## tuf1 – Elongation factor Tu-1, Streptomyces coelicolor

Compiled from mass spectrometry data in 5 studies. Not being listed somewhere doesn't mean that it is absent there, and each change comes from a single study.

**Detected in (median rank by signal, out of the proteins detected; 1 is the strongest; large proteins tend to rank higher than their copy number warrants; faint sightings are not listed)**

  cultured cells: rank 2 of 1900 (4 studies, 1 to 4)

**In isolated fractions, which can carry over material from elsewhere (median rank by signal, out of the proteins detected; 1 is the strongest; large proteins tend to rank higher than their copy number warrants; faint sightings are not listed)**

  cultured cells, 70S ribosome fraction: rank 95 of 390 (1 study)

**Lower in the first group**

  65 h vs 33 h after inoculation (after vs before phosphate depletion) — mycelium of Streptomyces coelicolor M1152 from batch fermentations — 2.2-fold (n=3)
  tetracycline (0.25 µg/ml, 2 h) vs untreated, in wild type — 70S ribosome fractions from wild-type Streptomyces coelicolor A3(2) cells — 1.6-fold (n=4)